== Rnh1 – Ribonuclease inhibitor in Mus musculus [Q91VI7] (entries 1 to 265 of 530) ==

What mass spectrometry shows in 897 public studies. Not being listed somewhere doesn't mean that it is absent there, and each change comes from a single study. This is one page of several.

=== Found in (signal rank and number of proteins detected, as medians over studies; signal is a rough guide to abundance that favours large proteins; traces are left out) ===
* macrophages: #76 of 5500 (2 studies, 64 to 89)
* Hoxb8-derived macrophages: #76 of 5100 (2 studies, 58 to 94)
* BV-2 cells: #92 of 6000 (5 studies, 69 to 300)
* preosteoclasts: #100 of 5600 (1 study)
* bone marrow-derived macrophages: #89 of 3600 (13 studies, middle half 77 to 110)
* alveolar macrophages: #97 of 4000 (1 study)
* C2C12 cells: #120 of 6100 (2 studies, 62 to 180)
* bone marrow-derived macrophages (Mus musculus with Mycobacterium avium): #74 of 2100 (1 study)
* TtT/GF cells: #75 of 2000 (1 study)
* iKras PDAC cells: #160 of 5100 (1 study)
* lens fiber cells: #100 of 2300 (1 study)
* reprogrammed hepatocytes: #140 of 3800 (1 study)
* spinal cord macrophages: #210 of 8400 (1 study)
* gonadal white adipocytes: #200 of 7600 (1 study)
* MutuDC cells: #200 of 6400 (1 study)
* NCU10K cells: #160 of 3600 (1 study)
* peritoneal mast cells: #180 of 4700 (1 study)
* skin fibroblasts: #200 of 5400 (1 study)
* RAW264.7 cells: #170 of 3800 (6 studies, 110 to 260)
* paw skin: #230 of 6900 (2 studies, 190 to 270)
* pancreatic epithelial cells: #200 of 5400 (1 study)
* bone marrow-derived dendritic cells: #150 of 2900 (2 studies, 110 to 190)
* pericytes: #200 of 5000 (1 study)
* peritoneal exudate cells: #190 of 4700 (1 study)
* cortical thymic epithelial cells: #160 of 2900 (1 study)
* pancreas: #200 of 4800 (4 studies, 100 to 260)
* lung fibroblasts: #250 of 7100 (1 study)
* RAW264.7 cells (Mus musculus with Streptococcus suis): #160 of 2800 (1 study)
* AML cells: #240 of 5600 (1 study)
* AML12 cells: #210 of 4100 (3 studies, 120 to 280)
* NIH-3T3 cells: #220 of 4300 (9 studies, middle half 130 to 510)
* ML-1 cells: #280 of 7000 (1 study)
* preMegE bone marrow progenitors: #230 of 4200 (1 study)
* pancreatic islets: #280 of 5700 (6 studies, 160 to 400)
* bone marrow monocytes: #240 of 4100 (1 study)
* IMG microglial cells: #330 of 7700 (2 studies, 260 to 400)
* tear fluid: #140 of 1300 (2 studies, 120 to 150)
* lung neutrophils: #240 of 4000 (2 studies, 190 to 290)
* J774A.1 cells: #220 of 3200 (2 studies, 180 to 250)
* renal proximal tubule cells: #180 of 2000 (1 study)
* Hoxb8-derived neutrophils: #250 of 3900 (1 study)
* immortalized macrophages: #240 of 3400 (2 studies, 200 to 270)
* N9 microglia: #320 of 6300 (1 study)
* nucleus pulposus: #270 of 4300 (1 study)
* bone marrow-derived dendritic cells (Mus musculus with Murine coronavirus): #210 of 2600 (1 study)
* natural killer cells: #280 of 4600 (2 studies, 270 to 290)
* alveolar type 2 cells: #260 of 3700 (1 study)
* subcutaneous adipose tissue: #330 of 6200 (2 studies, 140 to 530)
* mast cells: #340 of 6600 (1 study)
* tenocytes: #340 of 6200 (1 study)
* cochlea: #160 of 1300 (1 study)
* peritoneal macrophages: #370 of 6800 (1 study)
* immortalized bone marrow-derived macrophages: #300 of 4400 (5 studies, 110 to 720)
* visceral adipose tissue: #370 of 6300 (2 studies, 240 to 490)
* cecum: #300 of 4200 (1 study)
* ovary: #390 of 6900 (2 studies, 250 to 530)
* synovial fluid: #210 of 2000 (1 study)
* preCFU-E bone marrow progenitors: #320 of 4400 (1 study)
* MPC3 cells: #240 of 2500 (1 study)
* bEnd.3 cells: #360 of 5300 (2 studies, 310 to 400)
* podocytes: #360 of 5500 (2 studies, 250 to 480)
* pancreatic cancer cells: #410 of 7100 (1 study)
* cytotoxic T cells: #400 of 6600 (5 studies, 250 to 520)
* γδT17 cells: #390 of 6100 (1 study)
* trachea: #180 of 1300 (1 study)
* subcutaneous white adipose tissue: #390 of 6100 (3 studies, 270 to 700)
* blood progenitor cells: #460 of 8300 (1 study)
* bone marrow neutrophils: #310 of 3700 (4 studies, 130 to 530)
* 3T3-L1 adipocytes: #280 of 3000 (1 study)
* stomach: #460 of 7700 (3 studies, 190 to 550)
* BMA3.1A7 cells: #390 of 5500 (1 study)
* calvarial osteoblasts: #370 of 4800 (1 study)
* peripheral nerve: #290 of 2900 (1 study)
* spleen: #420 of 6100 (13 studies, middle half 320 to 510)
* left atrium: #400 of 5500 (1 study)
* skin: #280 of 2600 (4 studies, 180 to 510)
* pulmonary artery smooth muscle cells: #260 of 2200 (1 study)
* liver sinusoidal endothelial cells: #440 of 6500 (1 study)
* intestinal crypt (Paneth cell-enriched): #170 of 1000 (1 study)
* muscle: #320 of 3500 (3 studies, 210 to 470)
* monocytic MDSCs: #240 of 1900 (1 study)
* C2C12 myoblasts: #230 of 1700 (1 study)
* embryonic fibroblasts: #380 of 4800 (26 studies, middle half 310 to 500)
* rectus femoris muscle: #290 of 2700 (1 study)
* B cells: #430 of 6000 (3 studies, 360 to 460)
* gonadal adipose tissue: #450 of 6400 (1 study)
* Renca cells: #170 of 920 (1 study)
* astrocytes: #470 of 6800 (2 studies, 250 to 700)
* large intestine: #490 of 7300 (1 study)
* microglia: #420 of 5200 (9 studies, middle half 370 to 460)
* primary hepatocytes: #420 of 4900 (2 studies, 380 to 450)
* activated B cells: #530 of 7800 (2 studies, 230 to 820)
* fibroblasts: #480 of 6400 (2 studies, 370 to 600)
* hepatocellular carcinoma tumor: #200 of 1100 (1 study)
* prostate: #340 of 3100 (2 studies, 320 to 360)
* orthotopic ovarian tumor: #190 of 930 (1 study)
* cortical astrocytes: #380 of 3900 (2 studies, 240 to 520)
* saliva: #330 of 2700 (1 study)
* osteoclasts: #370 of 3400 (1 study)
* bone marrow pro/pre-B cells: #410 of 4200 (1 study)
* forepaw: #380 of 3500 (1 study)
* flexor digitorum brevis muscle: #270 of 1700 (1 study)
* glomeruli: #650 of 9700 (1 study)
* bronchoalveolar lavage fluid: #210 of 1100 (3 studies, 190 to 410)
* lung tumor: #470 of 5000 (2 studies, 330 to 600)
* colon: #380 of 3300 (12 studies, middle half 290 to 440)
* cornea (Mus musculus with Homo sapiens): #190 of 830 (1 study)
* intestinal organoids: #450 of 4600 (3 studies, 430 to 690)
* extensor digitorum longus muscle: #390 of 3400 (2 studies, 300 to 470)
* Paneth cells: #450 of 4600 (1 study)
* Paneth cells (Mus musculus with Salmonella enterica): #460 of 4600 (1 study)
* splenic red pulp macrophages: #540 of 6400 (1 study)
* colon (Mus musculus with Citrobacter rodentium): #470 of 4700 (1 study)
* muscle stem cells: #530 of 5900 (2 studies, 520 to 530)
* diaphragm: #540 of 6100 (1 study)
* sublingual gland: #440 of 3900 (1 study)
* small mesenteric artery: #230 of 1100 (1 study)
* submandibular gland: #440 of 3900 (1 study)
* lacrimal gland: #270 of 1500 (1 study)
* lung: #500 of 5000 (22 studies, middle half 350 to 630)
* C2C12 myotubes: #430 of 3700 (4 studies, 170 to 550)
* embryo head: #610 of 7400 (1 study)
* intestine: #550 of 6000 (4 studies, 260 to 960)
* cornea: #220 of 1000 (2 studies, 170 to 280)
* LLC cells: #530 of 5500 (1 study)
* hepatoma cells: #670 of 8600 (1 study)
* E0771 cells: #560 of 6000 (1 study)
* jejunum: #480 of 4500 (4 studies, 340 to 700)
* muscle satellite cells: #370 of 2700 (1 study)
* glomerular endothelial cells: #460 of 4000 (1 study)
* cardiac outflow tract: #570 of 6200 (1 study)
* primary myoblasts: #510 of 5000 (2 studies, 380 to 650)
* Hepa 1-6 cells: #570 of 6100 (2 studies, 550 to 590)
* distal colon: #560 of 6000 (1 study)
* cultured microglia: #610 of 7000 (1 study)
* lens: #410 of 3100 (2 studies, 400 to 420)
* sciatic nerve: #540 of 5500 (6 studies, 160 to 730)
* CT26 cells: #340 of 2100 (1 study)
* small cell lung cancer cells: #560 of 5700 (1 study)
* marginal zone B cells: #520 of 4900 (1 study)
* spleen T cells: #430 of 3300 (1 study)
* splenic marginal zone B cells: #520 of 4900 (1 study)
* intestinal villus: #240 of 1000 (1 study)
* cardiac endothelial cells: #350 of 2100 (1 study)
* lymph node fibroblastic reticular cells: #400 of 2800 (1 study)
* kidney abscess (Mus musculus with Staphylococcus aureus): #350 of 2100 (1 study)
* J774A.1 cells (Mus musculus with Mycobacterium smegmatis): #160 of 430 (1 study)
* anterior presomitic mesoderm: #660 of 7500 (1 study)
* kidney medullary cells: #500 of 4200 (1 study)
* middle cerebral artery: #260 of 1100 (1 study)
* aorta: #410 of 2800 (6 studies, 230 to 680)
* back skin: #470 of 3600 (1 study)
* Ba/F3 cells: #550 of 4900 (3 studies, 430 to 860)
* LM3 cells: #610 of 5800 (1 study)
* Hoxb8-FL cells: #410 of 2600 (1 study)
* kidney glomerulus: #750 of 8800 (1 study)
* bone marrow inflammatory monocytes: #660 of 6700 (1 study)
* proximal colon: #630 of 5900 (1 study)
* mammary tumor cells: #430 of 2800 (2 studies, 120 to 740)
* spleen B cells: #630 of 5900 (2 studies, 380 to 880)
* right ventricle: #560 of 4800 (4 studies, 420 to 960)
* brain endothelial cells: #500 of 3700 (6 studies, 360 to 1300)
* Hoxb8 progenitor cells: #570 of 4800 (1 study)
* CLU177 cells: #530 of 4100 (1 study)
* lymph node T cells: #700 of 7000 (1 study)
* blood basophils: #510 of 3700 (1 study)
* liver: #560 of 4500 (95 studies, middle half 460 to 750)
* posterior presomitic mesoderm: #720 of 7400 (1 study)
* MC3T3 cells: #190 of 480 (1 study)
* epididymal white adipose tissue: #590 of 4800 (5 studies, 390 to 660)
* CD4+ T cells: #670 of 6100 (9 studies, middle half 560 to 850)
* hematopoietic progenitor cells: #700 of 6600 (1 study)
* colon epithelial cells: #590 of 4700 (5 studies, 180 to 970)
* B16 cells: #650 of 5600 (1 study)
* Pfa1 cells: #560 of 4100 (1 study)
* neocortex: #630 of 5100 (1 study)
* left ventricle: #600 of 4700 (6 studies, 260 to 1100)
* amniotic fluid: #200 of 530 (1 study)
* neural retina: #700 of 6200 (2 studies, 510 to 880)
* lung adenocarcinoma cells: #660 of 5500 (1 study)
* forearm bone: #720 of 6400 (1 study)
* mIMCD-3 cells: #640 of 5100 (2 studies, 560 to 720)
* leukemia stem cells: #700 of 6100 (2 studies, 640 to 770)
* small intestine: #700 of 6000 (2 studies, 240 to 1200)
* glomerulus: #590 of 4200 (5 studies, 280 to 1600)
* kidney: #620 of 4600 (27 studies, middle half 490 to 710)
* skeletal muscle: #520 of 3200 (17 studies, middle half 390 to 680)
* testis: #660 of 5200 (9 studies, middle half 480 to 980)
* heart left ventricle: #460 of 2500 (8 studies, middle half 370 to 730)
* kidney (Mus musculus with Mouse kidney parvovirus): #420 of 2100 (1 study)
* pancreatic cancer organoids: #660 of 5100 (1 study)
* liver endothelial cells: #590 of 4100 (1 study)
* induced regulatory T cells: #570 of 3800 (1 study)
* CD8+ T cells: #750 of 6500 (15 studies, middle half 490 to 980)
* abscess interface (Mus musculus with Staphylococcus aureus): #440 of 2200 (1 study)
* NSC-34 cells: #740 of 6300 (1 study)
* gastruloids: #660 of 5000 (1 study)
* EpH4 cells: #400 of 1800 (1 study)
* somites: #810 of 7500 (1 study)
* intestinal epithelial cells: #800 of 7300 (1 study)
* T cells: #670 of 5100 (4 studies, 470 to 850)
* Y1 cells: #550 of 3400 (1 study)
* ear dermis: #420 of 2000 (1 study)
* suprachiasmatic nucleus: #370 of 1500 (1 study)
* gastrocnemius muscle: #500 of 2700 (7 studies, 170 to 610)
* B16-F10 cells: #830 of 7400 (1 study)
* MEF cells: #690 of 5100 (1 study)
* liver-recruited macrophages: #660 of 4600 (1 study)
* thymus: #860 of 7800 (3 studies, 790 to 1300)
* colonic mucus: #380 of 1500 (1 study)
* pelvis: #780 of 6100 (1 study)
* calvaria: #680 of 4600 (1 study)
* heart: #590 of 3400 (35 studies, middle half 500 to 740)
* circle of Willis: #640 of 4000 (1 study)
* ventral tegmental area: #580 of 3200 (1 study)
* adipose tissue: #820 of 6500 (1 study)
* back skin dermis: #440 of 1900 (1 study)
* dorsal root ganglion macrophages: #440 of 1900 (1 study)
* hepatocytes: #740 of 5300 (4 studies, 520 to 1900)
* neuroblastoma tumor: #930 of 8200 (2 studies, 700 to 1200)
* fetal liver HSPCs: #630 of 3800 (1 study)
* soleus muscle: #610 of 3500 (8 studies, middle half 390 to 940)
* Th2 cells: #900 of 7200 (2 studies, 740 to 1100)
* KPK cells: #650 of 3700 (1 study)
* mesangial cells: #630 of 3500 (1 study)
* mammary xenograft tumor (Homo sapiens with Mus musculus): #970 of 8100 (1 study)
* granulosa cells: #620 of 3200 (1 study)
* pancreatic ductal adenocarcinoma xenograft (Homo sapiens with Mus musculus): #580 of 2800 (1 study)
* T-cell blasts: #700 of 4100 (1 study)
* cortico-hippocampal neurons: #670 of 3800 (1 study)
* aortic arch: #480 of 1900 (2 studies, 320 to 650)
* naive CD4+ T cells: #640 of 3500 (4 studies, 470 to 740)
* femur: #670 of 3700 (2 studies, 550 to 780)
* activated T cells: #530 of 2300 (1 study)
* splenic CD4+ T cells: #450 of 1700 (1 study)
* activated splenocytes: #790 of 5000 (1 study)
* colon epithelium (Mus musculus with Citrobacter rodentium): #890 of 6300 (1 study)
* gastric epithelial cells: #750 of 4400 (1 study)
* pluripotent stem cells: #950 of 7000 (1 study)
* gonadal white adipose tissue: #370 of 1000 (1 study)
* pancreatic beta cells: #600 of 2700 (2 studies, 490 to 710)
* bone marrow: #600 of 2600 (5 studies, 350 to 660)
* retinal progenitor cells: #810 of 4700 (1 study)
* lung tumor-derived cells: #500 of 1800 (1 study)
* prefrontal cortex: #890 of 5600 (4 studies, 370 to 1200)
* embryonic stem cells: #840 of 5000 (25 studies, middle half 710 to 1100)
* dorsal root ganglion: #1100 of 7900 (3 studies, 590 to 1200)
* spermatogonia: #940 of 5900 (2 studies, 840 to 1000)
* quadriceps muscle: #680 of 3100 (3 studies, 390 to 750)
* midbrain: #880 of 5100 (1 study)
* kidney cortex: #520 of 1700 (2 studies, 420 to 620)
* LSK hematopoietic stem and progenitor cells: #490 of 1500 (1 study)
* type II pneumocytes: #500 of 1600 (1 study)
* thalamus: #900 of 5200 (2 studies, 890 to 920)
* triceps brachii muscle: #570 of 2000 (1 study)
* head: #970 of 5800 (1 study)
* CGR8 cells: #1000 of 6000 (1 study)
* tibialis anterior muscle: #580 of 1900 (4 studies, 350 to 840)
* hematopoietic stem cells: #520 of 1500 (3 studies, 130 to 1200)
* Th17 cells: #900 of 4600 (2 studies, 220 to 1600)
* cortical projection neurons: #510 of 1400 (1 study)
* reticulocytes: #610 of 2000 (1 study)
* sperm: #900 of 4200 (3 studies, 480 to 1800)
* cardiomyocytes: #550 of 1600 (4 studies, 470 to 940)
* small intestine epithelium: #900 of 4200 (2 studies, 280 to 1500)